## Arabidopsis thaliana MIP3 (Sec1 family domain-containing protein MIP3)

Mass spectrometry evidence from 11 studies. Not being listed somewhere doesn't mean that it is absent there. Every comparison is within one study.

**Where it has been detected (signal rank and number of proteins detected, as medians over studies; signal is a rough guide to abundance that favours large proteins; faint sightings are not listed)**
root | rank 3200 of 6600 (5 studies, 2300 to 4500)
seed | rank 4000 of 7800 (1 study)
seedling | rank 3200 of 4800 (2 studies, 3200 to 3300)

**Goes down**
seeds of Arabidopsis thaliana accession Cvi-0 | imbibed (48 h) vs after-ripened seeds, monosomal fraction | 3.1x (n=3)
Arabidopsis thaliana Col-0 plants | nitrogen starvation vs control with nitrogen | 7.3x (n=4)
Arabidopsis thaliana plants | nitrogen starvation vs control with nitrogen, in atg5 knockout | 4.2x (n=4)
Arabidopsis thaliana plants | nitrogen starvation vs control with nitrogen, in atg7 knockout | quantified only in atg7 control (n=4)

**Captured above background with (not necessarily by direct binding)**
streptavidin pull-downs from roots of Arabidopsis thaliana seedlings fed biotin | CASP1-TurboID vs plasma membrane TurboID (SYP122) | 39x (n=3)